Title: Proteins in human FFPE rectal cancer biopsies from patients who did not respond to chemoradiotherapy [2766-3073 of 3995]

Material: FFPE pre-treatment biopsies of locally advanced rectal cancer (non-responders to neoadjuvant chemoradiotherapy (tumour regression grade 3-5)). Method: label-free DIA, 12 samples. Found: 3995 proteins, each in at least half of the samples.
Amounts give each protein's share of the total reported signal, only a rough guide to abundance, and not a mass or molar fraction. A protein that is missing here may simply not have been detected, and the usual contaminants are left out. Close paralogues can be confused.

2766. MMGT1: 16 ppm
2767. EIF2B4: 16 ppm, detected in 10 of 12
2768. ISG20: 16 ppm
2769. WAS: 16 ppm, detected in 10 of 12
2770. NSUN4: 16 ppm, detected in 10 of 12
2771. RAB4B: 16 ppm, detected in 11 of 12
2772. CC2D1A: 16 ppm
2773. PFDN4: 16 ppm, detected in 10 of 12
2774. NUBP2: 16 ppm
2775. DDX18: 16 ppm, detected in 11 of 12
2776. DLG1: 16 ppm, detected in 10 of 12
2777. CD177: 16 ppm, detected in 9 of 12
2778. PDP1: 16 ppm
2779. ZC3HAV1: 16 ppm
2780. TIMM10: 16 ppm
2781. KIAA2013: 16 ppm, detected in 10 of 12
2782. APOBEC3C: 16 ppm
2783. TJP3: 16 ppm, detected in 10 of 12
2784. DSC2: 16 ppm, detected in 11 of 12
2785. TP53RK: 16 ppm, detected in 11 of 12
2786. GSTZ1: 16 ppm
2787. SMU1: 16 ppm
2788. MECP2: 16 ppm
2789. TRIM29: 16 ppm, detected in 10 of 12
2790. STAT5B: 16 ppm
2791. PDF: 16 ppm, detected in 10 of 12
2792. PAAF1: 16 ppm, detected in 11 of 12
2793. RER1: 16 ppm
2794. STARD5: 16 ppm, detected in 11 of 12
2795. TMEM70: 16 ppm, detected in 11 of 12
2796. PDE6D: 16 ppm, detected in 11 of 12
2797. ISCA2: 16 ppm
2798. RANBP3: 16 ppm, detected in 11 of 12
2799. ATAD1: 16 ppm, detected in 9 of 12
2800. ADI1: 16 ppm
2801. YTHDF3: 15 ppm, detected in 10 of 12
2802. LYRM7: 15 ppm
2803. PFDN5: 15 ppm, detected in 11 of 12
2804. RPP30: 15 ppm, detected in 11 of 12
2805. ARL6IP1: 15 ppm, detected in 10 of 12
2806. CHD4: 15 ppm, detected in 11 of 12
2807. PLTP: 15 ppm
2808. LSM14B: 15 ppm, detected in 10 of 12
2809. LRP1: 15 ppm
2810. P4HA1: 15 ppm
2811. KDELR1/KDELR2: 15 ppm, detected in 11 of 12
2812. TMT1B: 15 ppm, detected in 8 of 12
2813. RRS1: 15 ppm, detected in 10 of 12
2814. C2orf72: 15 ppm, detected in 11 of 12
2815. RCN3: 15 ppm, detected in 10 of 12
2816. BCL2L1: 15 ppm
2817. THOP1: 15 ppm
2818. TAMM41: 15 ppm
2819. NDRG2: 15 ppm
2820. FIBP: 15 ppm, detected in 9 of 12
2821. DFFA: 15 ppm, detected in 11 of 12
2822. DNAJC3: 15 ppm, detected in 10 of 12
2823. RHOB: 15 ppm, detected in 11 of 12
2824. APOB: 15 ppm
2825. ATG3: 15 ppm, detected in 10 of 12
2826. ST3GAL4: 15 ppm, detected in 10 of 12
2827. SRPK1: 15 ppm, detected in 11 of 12
2828. CHCHD6: 15 ppm, detected in 11 of 12
2829. FAHD2A: 15 ppm, detected in 11 of 12
2830. NUP50: 15 ppm, detected in 9 of 12
2831. CSRP2: 15 ppm, detected in 11 of 12
2832. APOL1: 15 ppm
2833. GHDC: 15 ppm, detected in 11 of 12
2834. GLYR1: 15 ppm
2835. EIF2AK2: 15 ppm
2836. SCRIB: 15 ppm, detected in 11 of 12
2837. CPB2: 15 ppm, detected in 10 of 12
2838. NOP2: 15 ppm
2839. SMC1A: 15 ppm
2840. UBXN1: 15 ppm, detected in 11 of 12
2841. HDDC2: 15 ppm
2842. DMBT1: 15 ppm, detected in 10 of 12
2843. PDPR: 15 ppm, detected in 11 of 12
2844. RMDN3: 15 ppm, detected in 10 of 12
2845. IFT27: 15 ppm
2846. ZMPSTE24: 15 ppm, detected in 11 of 12
2847. SEPTIN6/SEPTIN11: 15 ppm
2848. COMMD5: 15 ppm, detected in 11 of 12
2849. MGAM: 15 ppm, detected in 7 of 12
2850. CTH: 15 ppm, detected in 10 of 12
2851. CLMN: 15 ppm
2852. MPDU1: 15 ppm
2853. RNASE4: 15 ppm
2854. BASP1: 14 ppm, detected in 11 of 12
2855. ORMDL2: 14 ppm
2856. LAMA5: 14 ppm, detected in 11 of 12
2857. SYTL1: 14 ppm, detected in 11 of 12
2858. SNX7: 14 ppm, detected in 11 of 12
2859. CEACAM8: 14 ppm, detected in 10 of 12
2860. DNAJB4: 14 ppm, detected in 8 of 12
2861. NEDD4L: 14 ppm
2862. EXOSC7: 14 ppm
2863. LSG1: 14 ppm, detected in 10 of 12
2864. EHHADH: 14 ppm, detected in 9 of 12
2865. IQGAP2: 14 ppm, detected in 10 of 12
2866. IGLV2-33: 14 ppm, detected in 6 of 12
2867. PTP4A2/PTP4A1: 14 ppm, detected in 10 of 12
2868. CIB1: 14 ppm
2869. TIMM8A: 14 ppm, detected in 9 of 12
2870. DDX28: 14 ppm, detected in 10 of 12
2871. ARMCX3: 14 ppm
2872. MDK: 14 ppm, detected in 11 of 12
2873. COMMD7: 14 ppm
2874. TBC1D23: 14 ppm
2875. YIPF4: 14 ppm, detected in 11 of 12
2876. GTPBP1: 14 ppm, detected in 11 of 12
2877. RBPMS: 14 ppm, detected in 11 of 12
2878. HLA-E: 14 ppm, detected in 9 of 12
2879. HS2ST1: 14 ppm, detected in 11 of 12
2880. CD2BP2: 14 ppm, detected in 11 of 12
2881. DDX42: 14 ppm
2882. NCBP1: 14 ppm, detected in 9 of 12
2883. UCK2: 14 ppm, detected in 11 of 12
2884. WDR37: 14 ppm, detected in 11 of 12
2885. NLN: 14 ppm, detected in 8 of 12
2886. BPNT2: 14 ppm
2887. ARG1: 14 ppm
2888. NAT1: 14 ppm, detected in 9 of 12
2889. EDC4: 14 ppm
2890. MAPRE2: 14 ppm, detected in 10 of 12
2891. FOLR2: 14 ppm, detected in 10 of 12
2892. SNX4: 14 ppm, detected in 10 of 12
2893. NAT10: 14 ppm, detected in 11 of 12
2894. ISLR: 14 ppm, detected in 10 of 12
2895. CASP4: 14 ppm, detected in 9 of 12
2896. PRPSAP1: 14 ppm
2897. SHC1: 14 ppm, detected in 11 of 12
2898. ENAH: 14 ppm, detected in 10 of 12
2899. PPP5C: 14 ppm, detected in 10 of 12
2900. CARM1: 14 ppm, detected in 10 of 12
2901. QKI: 14 ppm
2902. PPM1G: 14 ppm, detected in 10 of 12
2903. PTMS: 14 ppm, detected in 11 of 12
2904. GTPBP4: 14 ppm, detected in 11 of 12
2905. HECTD3: 14 ppm, detected in 11 of 12
2906. PSIP1: 14 ppm
2907. FBP2: 14 ppm, detected in 9 of 12
2908. ITGB5: 14 ppm
2909. CD68: 14 ppm, detected in 11 of 12
2910. SPRYD7: 14 ppm, detected in 11 of 12
2911. PTTG1IP: 14 ppm, detected in 11 of 12
2912. RBBP9: 14 ppm, detected in 11 of 12
2913. STX8: 14 ppm, detected in 11 of 12
2914. IL16: 14 ppm, detected in 10 of 12
2915. ABLIM1: 14 ppm, detected in 8 of 12
2916. RBM17: 14 ppm, detected in 11 of 12
2917. RRAS2: 14 ppm
2918. CYBB: 14 ppm, detected in 10 of 12
2919. LRRC40: 14 ppm, detected in 11 of 12
2920. AEBP1: 14 ppm, detected in 11 of 12
2921. NUP155: 14 ppm, detected in 11 of 12
2922. NHLRC3: 14 ppm, detected in 11 of 12
2923. GCLM: 14 ppm
2924. PAFAH2: 14 ppm, detected in 11 of 12
2925. CPE: 14 ppm, detected in 10 of 12
2926. MSRA: 14 ppm, detected in 11 of 12
2927. GSTM2: 14 ppm, detected in 10 of 12
2928. RARS2: 14 ppm, detected in 11 of 12
2929. SERPINA5: 14 ppm, detected in 11 of 12
2930. IGKV3D-15: 13 ppm, detected in 11 of 12
2931. PLXDC2: 13 ppm, detected in 8 of 12
2932. METTL17: 13 ppm, detected in 8 of 12
2933. NAA10: 13 ppm, detected in 11 of 12
2934. HMGCS1: 13 ppm
2935. GALK2: 13 ppm, detected in 9 of 12
2936. GSTM1: 13 ppm, detected in 7 of 12
2937. MAN2B2: 13 ppm
2938. SNAP29: 13 ppm
2939. SLC44A2: 13 ppm, detected in 10 of 12
2940. ENOPH1: 13 ppm, detected in 11 of 12
2941. MYCBP: 13 ppm
2942. TMLHE: 13 ppm
2943. SORBS1: 13 ppm, detected in 11 of 12
2944. SAFB: 13 ppm, detected in 11 of 12
2945. MCL1: 13 ppm, detected in 11 of 12
2946. PLEKHO2: 13 ppm, detected in 10 of 12
2947. PPP1R14A: 13 ppm, detected in 11 of 12
2948. CRABP2: 13 ppm, detected in 8 of 12
2949. ATP5PF: 13 ppm
2950. LSR: 13 ppm, detected in 9 of 12
2951. UXT: 13 ppm, detected in 9 of 12
2952. C2: 13 ppm
2953. MOB3A: 13 ppm, detected in 11 of 12
2954. ATP6V1F: 13 ppm
2955. LGALS2: 13 ppm, detected in 9 of 12
2956. DIS3: 13 ppm, detected in 10 of 12
2957. CASK: 13 ppm, detected in 11 of 12
2958. MYL1/MYL3: 13 ppm
2959. CLPX: 13 ppm, detected in 10 of 12
2960. B4GALT4: 13 ppm, detected in 11 of 12
2961. ITCH: 13 ppm, detected in 10 of 12
2962. CCL24: 13 ppm, detected in 11 of 12
2963. TRIP10: 13 ppm, detected in 10 of 12
2964. FERMT2: 13 ppm, detected in 10 of 12
2965. SPTA1: 13 ppm, detected in 10 of 12
2966. CTPS2: 13 ppm, detected in 8 of 12
2967. SCIN: 13 ppm, detected in 8 of 12
2968. SMARCD2: 13 ppm, detected in 11 of 12
2969. ITGA2: 13 ppm, detected in 11 of 12
2970. ASPN: 13 ppm, detected in 9 of 12
2971. LGALS8: 13 ppm
2972. ATG4B: 13 ppm, detected in 10 of 12
2973. CYP20A1: 13 ppm
2974. RABGGTA: 13 ppm, detected in 9 of 12
2975. PDLIM4: 13 ppm, detected in 10 of 12
2976. CARD19: 13 ppm, detected in 10 of 12
2977. ABT1: 13 ppm, detected in 10 of 12
2978. RAB24: 13 ppm
2979. IGFALS: 13 ppm, detected in 9 of 12
2980. GNL1: 13 ppm, detected in 9 of 12
2981. TATDN1: 13 ppm
2982. FDX1: 13 ppm
2983. UBE2R2: 13 ppm
2984. SCPEP1: 13 ppm
2985. GDA: 13 ppm, detected in 10 of 12
2986. RBM22: 13 ppm, detected in 11 of 12
2987. PCOLCE: 13 ppm
2988. NT5E: 13 ppm, detected in 11 of 12
2989. POGLUT3: 13 ppm
2990. NEK7: 13 ppm, detected in 11 of 12
2991. TBC1D15: 13 ppm, detected in 10 of 12
2992. MOV10: 13 ppm, detected in 11 of 12
2993. STK24: 13 ppm
2994. DRG2: 13 ppm
2995. TOR4A: 13 ppm, detected in 11 of 12
2996. NMNAT1: 13 ppm
2997. SFXN4: 13 ppm, detected in 8 of 12
2998. DGUOK: 13 ppm
2999. UBXN6: 13 ppm, detected in 11 of 12
3000. FTO: 13 ppm
3001. CALML4: 13 ppm, detected in 11 of 12
3002. COPS7A: 13 ppm
3003. RBFOX2/RBFOX1: 13 ppm
3004. CENPE: 13 ppm, detected in 11 of 12
3005. CSTF1: 13 ppm, detected in 11 of 12
3006. MAP2K4: 13 ppm, detected in 11 of 12
3007. CHST5: 13 ppm, detected in 7 of 12
3008. MARK2: 13 ppm, detected in 11 of 12
3009. PARS2: 13 ppm, detected in 10 of 12
3010. FAM114A2: 13 ppm, detected in 11 of 12
3011. ARSB: 13 ppm
3012. SNF8: 13 ppm, detected in 11 of 12
3013. PDK1: 12 ppm, detected in 9 of 12
3014. ABI3: 12 ppm, detected in 7 of 12
3015. AP1S1: 12 ppm, detected in 11 of 12
3016. FXR1: 12 ppm, detected in 10 of 12
3017. SRSF5: 12 ppm, detected in 11 of 12
3018. NMRAL1: 12 ppm, detected in 11 of 12
3019. PYCR2: 12 ppm, detected in 11 of 12
3020. POU2F1: 12 ppm, detected in 11 of 12
3021. GGA1: 12 ppm, detected in 11 of 12
3022. MYO1B: 12 ppm, detected in 10 of 12
3023. DCTN6: 12 ppm
3024. COMMD9: 12 ppm
3025. COG5: 12 ppm, detected in 11 of 12
3026. PRPF3: 12 ppm, detected in 10 of 12
3027. TTC9C: 12 ppm
3028. EIF2B3: 12 ppm, detected in 9 of 12
3029. ALG2: 12 ppm
3030. HACD3: 12 ppm
3031. MTG1: 12 ppm, detected in 10 of 12
3032. SULT2B1: 12 ppm, detected in 10 of 12
3033. KLC4: 12 ppm, detected in 9 of 12
3034. DYNLT3: 12 ppm, detected in 11 of 12
3035. TRMT61A: 12 ppm, detected in 9 of 12
3036. EEFSEC: 12 ppm, detected in 10 of 12
3037. RAB12: 12 ppm, detected in 11 of 12
3038. HIKESHI: 12 ppm
3039. FLOT1: 12 ppm, detected in 11 of 12
3040. STRN4: 12 ppm, detected in 10 of 12
3041. PECR: 12 ppm, detected in 11 of 12
3042. SNRNP200: 12 ppm, detected in 11 of 12
3043. APOM: 12 ppm, detected in 11 of 12
3044. MOXD1: 12 ppm, detected in 11 of 12
3045. WIPF1: 12 ppm, detected in 8 of 12
3046. RPL7L1: 12 ppm
3047. SDC1: 12 ppm, detected in 9 of 12
3048. BCKDK: 12 ppm, detected in 9 of 12
3049. CDC42EP1: 12 ppm, detected in 11 of 12
3050. PTGR2: 12 ppm, detected in 11 of 12
3051. ARHGEF16: 12 ppm, detected in 10 of 12
3052. HK3: 12 ppm
3053. PLAA: 12 ppm, detected in 10 of 12
3054. TMX3: 12 ppm
3055. TEX264: 12 ppm, detected in 11 of 12
3056. DCTN4: 12 ppm, detected in 10 of 12
3057. CUL3: 12 ppm
3058. STX17: 12 ppm, detected in 11 of 12
3059. NCF1B/NCF1: 12 ppm, detected in 11 of 12
3060. REEP6: 12 ppm, detected in 11 of 12
3061. DHX30: 12 ppm, detected in 10 of 12
3062. ROCK2/ROCK1: 12 ppm
3063. GTF2I: 12 ppm, detected in 11 of 12
3064. IGLV1-51: 12 ppm
3065. GPC6: 12 ppm, detected in 8 of 12
3066. SERPINA4: 12 ppm
3067. ACSM3: 12 ppm, detected in 9 of 12
3068. TMEM126A: 12 ppm, detected in 11 of 12
3069. COPS6: 12 ppm, detected in 10 of 12
3070. MEMO1: 12 ppm, detected in 10 of 12
3071. CORO2A: 12 ppm, detected in 9 of 12
3072. NT5C3A: 12 ppm, detected in 10 of 12
3073. NDUFAF5: 12 ppm, detected in 11 of 12